== Pseudomonas putida PP_5234 (Nitrogen regulatory protein P-II) ==

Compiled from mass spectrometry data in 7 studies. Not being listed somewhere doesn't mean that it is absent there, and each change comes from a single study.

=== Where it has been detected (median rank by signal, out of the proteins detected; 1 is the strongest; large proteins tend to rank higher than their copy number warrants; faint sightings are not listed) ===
* cultured cells; no. 390 of 1800 (7 studies, 40 to 620)

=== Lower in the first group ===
* fleQ deletion vs parent strain — engineered Pseudomonas putida KT2440 strain 2162 cells — 5.2x (n=4)
* gacA deletion vs parent strain — engineered Pseudomonas putida KT2440 strain 2162 cells — 7.1x (n=4)
* glucose with acetate vs glucose alone — Pseudomonas putida KT2440 wild-type strain cultures — 1.6x (n=3)
* 48 h vs 8 h in deepwell plates — Pseudomonas putida KT2440 engineered strain 2595 — 5.6x (n=3)
* acetate-evolved clone vs parental strain, both grown in 100 mM acetate — genome-reduced Pseudomonas putida KT2440 SEM1.4 cells grown on acetate minimal medium — 2.6x (n=4)
* gacA E197K and fabB L77P double mutant vs parental strain, both grown in 100 mM acetate — genome-reduced Pseudomonas putida KT2440 SEM1.4 cells grown on acetate minimal medium — 3.2x (n=4)